Cavia porcellus UFL1 (UFM1 specific ligase 1)

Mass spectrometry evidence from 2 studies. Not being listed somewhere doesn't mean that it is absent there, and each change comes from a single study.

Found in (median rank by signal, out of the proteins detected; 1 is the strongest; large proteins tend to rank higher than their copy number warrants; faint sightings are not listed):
sclera [rank 790 of 6100 (1 study)]
retina [rank 1200 of 6600 (1 study)]
choroid [rank 1900 of 6700 (1 study)]

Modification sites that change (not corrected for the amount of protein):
S784 phosphorylation (XP_023419851.1): aortic constriction plus isoproterenol heart failure vs sham control, in left ventricle free wall of guinea pig hearts: 1.3× higher (n=4)
S784 phosphorylation (XP_023419851.1): SB p38 inhibitor treatment vs no inhibitor, both in aortic constriction plus isoproterenol heart failure, in left ventricle free wall of guinea pig hearts: 1.4× lower (n=4)